## Proteins detected in undepleted human blood plasma by label-free DIA mass spectrometry (rows 1–222 of 666)

Human blood plasma was denatured and digested straight from the tube, with no removal of abundant proteins, and measured by data-independent acquisition mass spectrometry. This 'neat' approach is the simplest plasma workflow. Its depth is limited because a handful of highly abundant carrier proteins, immunoglobulins and lipoproteins dominate the signal.

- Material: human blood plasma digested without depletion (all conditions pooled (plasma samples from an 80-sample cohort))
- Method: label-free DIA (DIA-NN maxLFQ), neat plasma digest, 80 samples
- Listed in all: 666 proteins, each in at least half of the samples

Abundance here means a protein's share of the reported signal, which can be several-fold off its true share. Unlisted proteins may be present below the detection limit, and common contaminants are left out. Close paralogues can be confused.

| rank | symbol | protein | abundance (ppm) | found in |
| --- | --- | --- | --- | --- |
| 1 | ALB | Albumin | 170000 | 80/80 |
| 2 | APOA1 | Apolipoprotein A-I | 60000 | 80/80 |
| 3 | P0DOX5 | Immunoglobulin gamma-1 heavy chain | 55000 | 80/80 |
| 4 | SERPINA1 | Alpha-1-antitrypsin | 38000 | 80/80 |
| 5 | IGKC | Immunoglobulin kappa constant | 37000 | 80/80 |
| 6 | P0DOX7 | Immunoglobulin kappa light chain | 35000 | 80/80 |
| 7 | IGHG2 | Immunoglobulin heavy constant gamma 2 | 35000 | 80/80 |
| 8 | IGLC3 | Immunoglobulin lambda constant 3 | 28000 | 80/80 |
| 9 | APOA2 | Apolipoprotein A-II | 26000 | 80/80 |
| 10 | HPX | Hemopexin | 25000 | 80/80 |
| 11 | IGHA1 | Immunoglobulin heavy constant alpha 1 | 25000 | 80/80 |
| 12 | TF | Serotransferrin | 21000 | 80/80 |
| 13 | HP | Haptoglobin | 19000 | 80/80 |
| 14 | A2M | Alpha-2-macroglobulin | 15000 | 80/80 |
| 15 | FGG | Fibrinogen gamma chain | 15000 | 80/80 |
| 16 | FGA | Fibrinogen alpha chain | 12000 | 80/80 |
| 17 | IGHM | Immunoglobulin heavy constant mu | 12000 | 80/80 |
| 18 | FGB | Fibrinogen beta chain | 11000 | 80/80 |
| 19 | C3 | Complement C3 | 11000 | 80/80 |
| 20 | AHSG | Alpha-2-HS-glycoprotein | 10000 | 80/80 |
| 21 | P0DOX8 | Immunoglobulin lambda-1 light chain | 9900 | 80/80 |
| 22 | ORM2 | Alpha-1-acid glycoprotein 2 | 7600 | 80/80 |
| 23 | SERPINA3 | Alpha-1-antichymotrypsin | 7500 | 80/80 |
| 24 | IGHG4 | Immunoglobulin heavy constant gamma 4 | 7200 | 80/80 |
| 25 | APOC3 | Apolipoprotein C-III | 6800 | 80/80 |
| 26 | SERPING1 | Plasma protease C1 inhibitor | 6500 | 80/80 |
| 27 | GC | Vitamin D-binding protein | 6300 | 80/80 |
| 28 | ORM1 | Alpha-1-acid glycoprotein 1 | 6200 | 80/80 |
| 29 | APOH | Beta-2-glycoprotein 1 | 6200 | 80/80 |
| 30 | A1BG | Alpha-1B-glycoprotein | 6200 | 80/80 |
| 31 | SERPINC1 | Antithrombin-III | 5900 | 80/80 |
| 32 | ITIH2 | Inter-alpha-trypsin inhibitor heavy chain H2 | 5800 | 80/80 |
| 33 | KNG1 | Kininogen-1 | 5500 | 80/80 |
| 34 | ITIH4 | Inter-alpha-trypsin inhibitor heavy chain H4 | 5200 | 80/80 |
| 35 | APOA4 | Apolipoprotein A-IV | 5100 | 80/80 |
| 36 | IGHV4-34 | Immunoglobulin heavy variable 4-34 | 5000 | 80/80 |
| 37 | IGHV3-33 | Immunoglobulin heavy variable 3-33 | 5000 | 80/80 |
| 38 | TTR | Transthyretin | 4900 | 80/80 |
| 39 | APOB | Apolipoprotein B-100 | 4600 | 80/80 |
| 40 | APOC1 | Apolipoprotein C-I | 4600 | 80/80 |
| 41 | C4B | Complement C4-B | 4600 | 80/80 |
| 42 | IGKV2D-29 | Immunoglobulin kappa variable 2D-29 | 4500 | 80/80 |
| 43 | CLU | Clusterin | 4000 | 80/80 |
| 44 | IGHV3-7 | Immunoglobulin heavy variable 3-7 | 3800 | 80/80 |
| 45 | IGKV3D-11 | Immunoglobulin kappa variable 3D-11 | 3800 | 80/80 |
| 46 | AGT | Angiotensinogen | 3700 | 80/80 |
| 47 | JCHAIN | Immunoglobulin J chain | 3600 | 80/80 |
| 48 | IGHG3 | Immunoglobulin heavy constant gamma 3 | 3600 | 80/80 |
| 49 | PLG | Plasminogen | 3600 | 80/80 |
| 50 | APOC2 | Apolipoprotein C-II | 3500 | 80/80 |
| 51 | IGKV3-20 | Immunoglobulin kappa variable 3-20 | 3500 | 80/80 |
| 52 | VTN | Vitronectin | 3400 | 80/80 |
| 53 | ITIH1 | Inter-alpha-trypsin inhibitor heavy chain H1 | 3200 | 80/80 |
| 54 | IGKV4-1 | Immunoglobulin kappa variable 4-1 | 3100 | 80/80 |
| 55 | CFH | Complement factor H | 3100 | 80/80 |
| 56 | C9 | Complement component C9 | 3100 | 80/80 |
| 57 | CFB | Complement factor B | 3100 | 80/80 |
| 58 | AFM | Afamin | 3100 | 80/80 |
| 59 | APOE | Apolipoprotein E | 3000 | 80/80 |
| 60 | HBB | Hemoglobin subunit beta | 3000 | 80/80 |
| 61 | C4BPA | C4b-binding protein alpha chain | 3000 | 80/80 |
| 62 | IGKV3D-20 | Immunoglobulin kappa variable 3D-20 | 3000 | 79/80 |
| 63 | HRG | Histidine-rich glycoprotein | 2900 | 80/80 |
| 64 | SAA4 | Serum amyloid A-4 protein | 2900 | 80/80 |
| 65 | F2 | Prothrombin | 2700 | 80/80 |
| 66 | IGKV3-7 | Probable non-functional immunoglobulin kappa variable 3-7 | 2700 | 73/80 |
| 67 | HBA1 | Hemoglobin subunit alpha | 2600 | 80/80 |
| 68 | GSN | Gelsolin | 2500 | 80/80 |
| 69 | SERPINF2 | Alpha-2-antiplasmin | 2400 | 80/80 |
| 70 | PON1 | Serum paraoxonase/arylesterase 1 | 2300 | 80/80 |
| 71 | P0DOX2 | Immunoglobulin alpha-2 heavy chain | 2300 | 80/80 |
| 72 | AMBP | Protein AMBP | 2200 | 80/80 |
| 73 | APCS | Serum amyloid P-component | 2200 | 80/80 |
| 74 | SERPIND1 | Heparin cofactor 2 | 2200 | 80/80 |
| 75 | APOM | Apolipoprotein M | 2100 | 80/80 |
| 76 | LRG1 | Leucine-rich alpha-2-glycoprotein | 2100 | 80/80 |
| 77 | C1QC | Complement C1q subcomponent subunit C | 2000 | 80/80 |
| 78 | IGLV3-25 | Immunoglobulin lambda variable 3-25 | 2000 | 80/80 |
| 79 | C5 | Complement C5 | 2000 | 80/80 |
| 80 | SERPINA6 | Corticosteroid-binding globulin | 1900 | 80/80 |
| 81 | KLKB1 | Plasma kallikrein | 1900 | 80/80 |
| 82 | IGLV7-46 | Immunoglobulin lambda variable 7-46 | 1800 | 80/80 |
| 83 | CP | Ceruloplasmin | 1800 | 80/80 |
| 84 | IGLV1-51 | Immunoglobulin lambda variable 1-51 | 1700 | 79/80 |
| 85 | C4A | Complement C4-A | 1700 | 80/80 |
| 86 | C1QB | Complement C1q subcomponent subunit B | 1600 | 80/80 |
| 87 | IGLV3-19 | Immunoglobulin lambda variable 3-19 | 1500 | 80/80 |
| 88 | APOL1 | Apolipoprotein L1 | 1500 | 80/80 |
| 89 | RBP4 | Retinol-binding protein 4 | 1500 | 80/80 |
| 90 | C1S | Complement C1s subcomponent | 1500 | 80/80 |
| 91 | IGLV3-10 | Immunoglobulin lambda variable 3-10 | 1500 | 80/80 |
| 92 | PROS1 | Vitamin K-dependent protein S | 1400 | 80/80 |
| 93 | IGHV4-4 | Immunoglobulin heavy variable 4-4 | 1400 | 79/80 |
| 94 | HPR | Haptoglobin-related protein | 1400 | 80/80 |
| 95 | LUM | Lumican | 1300 | 80/80 |
| 96 | APOD | Apolipoprotein D | 1300 | 80/80 |
| 97 | C1R | Complement C1r subcomponent | 1200 | 80/80 |
| 98 | IGLV1-47 | Immunoglobulin lambda variable 1-47 | 1100 | 80/80 |
| 99 | C7 | Complement component C7 | 1100 | 80/80 |
| 100 | CD5L | CD5 antigen-like | 1100 | 80/80 |
| 101 | SERPINA4 | Kallistatin | 1100 | 80/80 |
| 102 | IGHV6-1 | Immunoglobulin heavy variable 6-1 | 1100 | 80/80 |
| 103 | CFI | Complement factor I | 1100 | 80/80 |
| 104 | IGLV8-61 | Immunoglobulin lambda variable 8-61 | 1100 | 79/80 |
| 105 | ADIPOQ | Adiponectin | 1100 | 80/80 |
| 106 | FN1 | Fibronectin | 1100 | 80/80 |
| 107 | CPN2 | Carboxypeptidase N subunit 2 | 1100 | 80/80 |
| 108 | IGKV2D-24/IGKV2-24 | Probable non-functional immunoglobulin kappa variable 2D-24 | 1100 | 80/80 |
| 109 | IGHV3-72 | Immunoglobulin heavy variable 3-72 | 1000 | 80/80 |
| 110 | IGHV2-70D | Immunoglobulin heavy variable 2-70D | 1000 | 80/80 |
| 111 | PGLYRP2 | N-acetylmuramoyl-L-alanine amidase | 1000 | 80/80 |
| 112 | IGLV3-21 | Immunoglobulin lambda variable 3-21 | 980 | 80/80 |
| 113 | IGHV1-2 | Immunoglobulin heavy variable 1-2 | 950 | 80/80 |
| 114 | ITIH3 | Inter-alpha-trypsin inhibitor heavy chain H3 | 930 | 80/80 |
| 115 | C6 | Complement component C6 | 930 | 80/80 |
| 116 | F12 | Coagulation factor XII | 920 | 80/80 |
| 117 | C4BPB | C4b-binding protein beta chain | 870 | 80/80 |
| 118 | IGHV3-30/IGHV3-30-5 | Immunoglobulin heavy variable 3-30 | 860 | 80/80 |
| 119 | IGHV3-49 | Immunoglobulin heavy variable 3-49 | 860 | 80/80 |
| 120 | IGKV1D-33/IGKV1-33 | Immunoglobulin kappa variable 1D-33 | 820 | 80/80 |
| 121 | IGHV3-74 | Immunoglobulin heavy variable 3-74 | 800 | 80/80 |
| 122 | IGHV4-30-2 | Immunoglobulin heavy variable 4-30-2 | 800 | 80/80 |
| 123 | C2 | Complement C2 | 790 | 80/80 |
| 124 | P0DOX3 | Immunoglobulin delta heavy chain | 750 | 80/80 |
| 125 | CEP192 | Centrosomal protein of 192 kDa | 730 | 80/80 |
| 126 | IGHV1-46 | Immunoglobulin heavy variable 1-46 | 720 | 80/80 |
| 127 | ACTB/ACTG1 | Actin, cytoplasmic 1 | 720 | 80/80 |
| 128 | CFHR2 | Complement factor H-related protein 2 | 710 | 80/80 |
| 129 | IGKV3D-15 | Immunoglobulin kappa variable 3D-15 | 700 | 80/80 |
| 130 | IGKV1-17 | Immunoglobulin kappa variable 1-17 | 670 | 80/80 |
| 131 | C8A | Complement component C8 alpha chain | 660 | 80/80 |
| 132 | FBLN1 | Fibulin-1 | 650 | 80/80 |
| 133 | F13B | Coagulation factor XIII B chain | 640 | 80/80 |
| 134 | SERPINF1 | Pigment epithelium-derived factor | 640 | 80/80 |
| 135 | CPN1 | Carboxypeptidase N catalytic chain | 630 | 80/80 |
| 136 | IGKV2-40/IGKV2D-40 | Immunoglobulin kappa variable 2-40 | 620 | 80/80 |
| 137 | LPA | Apolipoprotein(a) | 590 | 80/80 |
| 138 | FETUB | Fetuin-B | 580 | 80/80 |
| 139 | CPB2 | Carboxypeptidase B2 | 570 | 80/80 |
| 140 | IGKV2-30 | Immunoglobulin kappa variable 2-30 | 560 | 80/80 |
| 141 | SELENOP | Selenoprotein P | 540 | 80/80 |
| 142 | LTF | Lactotransferrin | 520 | 80/80 |
| 143 | EEA1 | Early endosome antigen 1 | 510 | 74/80 |
| 144 | PZP | Pregnancy zone protein | 490 | 80/80 |
| 145 | C8B | Complement component C8 beta chain | 490 | 80/80 |
| 146 | ST3GAL6 | Type 2 lactosamine alpha-2,3-sialyltransferase | 480 | 80/80 |
| 147 | IGHV4-28 | Immunoglobulin heavy variable 4-28 | 470 | 80/80 |
| 148 | AZGP1 | Zinc-alpha-2-glycoprotein | 460 | 80/80 |
| 149 | FCN3 | Ficolin-3 | 460 | 80/80 |
| 150 | IGFALS | Insulin-like growth factor-binding protein complex acid labile subunit | 450 | 80/80 |
| 151 | SERPINA7 | Thyroxine-binding globulin | 450 | 80/80 |
| 152 | B2M | Beta-2-microglobulin | 440 | 80/80 |
| 153 | IGHV3-15 | Immunoglobulin heavy variable 3-15 | 420 | 80/80 |
| 154 | ATRN | Attractin | 410 | 80/80 |
| 155 | HABP2 | Factor VII-activating protease | 410 | 80/80 |
| 156 | C1RL | Complement C1r subcomponent-like protein | 410 | 80/80 |
| 157 | PNPLA8 | Calcium-independent phospholipase A2-gamma | 410 | 73/80 |
| 158 | ABCA1 | Phospholipid-transporting ATPase ABCA1 | 400 | 70/80 |
| 159 | C1QA | Complement C1q subcomponent subunit A | 380 | 80/80 |
| 160 | IGKV1-39/IGKV1D-39 | Immunoglobulin kappa variable 1-39 | 370 | 80/80 |
| 161 | IGLV3-9 | Immunoglobulin lambda variable 3-9 | 370 | 80/80 |
| 162 | GPLD1 | Phosphatidylinositol-glycan-specific phospholipase D | 370 | 80/80 |
| 163 | IGHV5-51 | Immunoglobulin heavy variable 5-51 | 370 | 80/80 |
| 164 | C8G | Complement component C8 gamma chain | 360 | 80/80 |
| 165 | IGKV2-28/IGKV2D-28 | Immunoglobulin kappa variable 2-28 | 350 | 80/80 |
| 166 | IGHV2-26 | Immunoglobulin heavy variable 2-26 | 350 | 80/80 |
| 167 | F10 | Coagulation factor X | 340 | 80/80 |
| 168 | CLEC3B | Tetranectin | 340 | 80/80 |
| 169 | SHBG | Sex hormone-binding globulin | 340 | 80/80 |
| 170 | P0DOX4 | Immunoglobulin epsilon heavy chain | 330 | 62/80 |
| 171 | PPBP | Platelet basic protein | 330 | 80/80 |
| 172 | IGHV5-10-1 | Immunoglobulin heavy variable 5-10-1 | 320 | 80/80 |
| 173 | IGHV3-64D | Immunoglobulin heavy variable 3-64D | 310 | 80/80 |
| 174 | ECM1 | Extracellular matrix protein 1 | 300 | 80/80 |
| 175 | APOF | Apolipoprotein F | 290 | 80/80 |
| 176 | IGLV2-11 | Immunoglobulin lambda variable 2-11 | 270 | 80/80 |
| 177 | APOC4 | Apolipoprotein C-IV | 270 | 80/80 |
| 178 | LYZ | Lysozyme C | 260 | 80/80 |
| 179 | LBP | Lipopolysaccharide-binding protein | 260 | 80/80 |
| 180 | IGLC7 | Immunoglobulin lambda constant 7 | 240 | 80/80 |
| 181 | IGKV6-21 | Immunoglobulin kappa variable 6-21 | 230 | 80/80 |
| 182 | IGHV3-35 | Probable non-functional immunoglobulin heavy variable 3-35 | 230 | 80/80 |
| 183 | SAA1 | Serum amyloid A-1 protein | 230 | 80/80 |
| 184 | CNDP1 | Beta-Ala-His dipeptidase | 230 | 80/80 |
| 185 | PRG4 | Proteoglycan 4 | 220 | 80/80 |
| 186 | IGFBP3 | Insulin-like growth factor-binding protein 3 | 220 | 80/80 |
| 187 | LGALS3BP | Galectin-3-binding protein | 220 | 80/80 |
| 188 | CD14 | Monocyte differentiation antigen CD14 | 210 | 80/80 |
| 189 | IGLV6-57 | Immunoglobulin lambda variable 6-57 | 210 | 80/80 |
| 190 | PON3 | Serum paraoxonase/lactonase 3 | 210 | 80/80 |
| 191 | IGLV2-18 | Immunoglobulin lambda variable 2-18 | 200 | 80/80 |
| 192 | IGLV4-69 | Immunoglobulin lambda variable 4-69 | 200 | 80/80 |
| 193 | PROC | Vitamin K-dependent protein C | 190 | 80/80 |
| 194 | F11 | Coagulation factor XI | 190 | 80/80 |
| 195 | LCAT | Phosphatidylcholine-sterol acyltransferase | 190 | 80/80 |
| 196 | MASP1 | Mannan-binding lectin serine protease 1 | 190 | 80/80 |
| 197 | BAIAP3 | BAI1-associated protein 3 | 190 | 45/80 |
| 198 | SHROOM3 | Protein Shroom3 | 190 | 74/80 |
| 199 | F13A1 | Coagulation factor XIII A chain | 180 | 80/80 |
| 200 | GPX3 | Glutathione peroxidase 3 | 180 | 80/80 |
| 201 | FCGBP | IgGFc-binding protein | 180 | 80/80 |
| 202 | CFP | Properdin | 180 | 80/80 |
| 203 | IGHV3-9 | Immunoglobulin heavy variable 3-9 | 180 | 80/80 |
| 204 | COMP | Cartilage oligomeric matrix protein | 180 | 80/80 |
| 205 | CD44 | CD44 antigen | 180 | 80/80 |
| 206 | IGLV2-23 | Immunoglobulin lambda variable 2-23 | 180 | 70/80 |
| 207 | CFHR4 | Complement factor H-related protein 4 | 180 | 80/80 |
| 208 | SELL | L-selectin | 170 | 80/80 |
| 209 | CFD | Complement factor D | 170 | 80/80 |
| 210 | THBS1 | Thrombospondin-1 | 170 | 80/80 |
| 211 | IGHV3-13 | Immunoglobulin heavy variable 3-13 | 170 | 80/80 |
| 212 | SYNM | Synemin | 160 | 78/80 |
| 213 | CFHR1 | Complement factor H-related protein 1 | 160 | 76/80 |
| 214 | IGHV2-70 | Immunoglobulin heavy variable 2-70 | 160 | 61/80 |
| 215 | PROZ | Vitamin K-dependent protein Z | 160 | 80/80 |
| 216 | F5 | Coagulation factor V | 160 | 80/80 |
| 217 | BCHE | Cholinesterase | 160 | 80/80 |
| 218 | HGFAC | Hepatocyte growth factor activator serine protease | 150 | 80/80 |
| 219 | F9 | Coagulation factor IX | 150 | 80/80 |
| 220 | SERPINA5 | Plasma serine protease inhibitor | 140 | 80/80 |
| 221 | HBD | Hemoglobin subunit delta | 140 | 80/80 |
| 222 | IGHV3-38 | Probable non-functional immunoglobulin heavy variable 3-38 | 140 | 80/80 |

Albumin leads the list, followed by apolipoprotein A-I, immunoglobulin heavy and light chains, alpha-1-antitrypsin, transferrin, haptoglobin and fibrinogen chains, the familiar high-abundance core of plasma. Lower-abundance tissue-leakage and platelet proteins such as platelet basic protein and platelet glycoprotein Ib appear far down the ranking.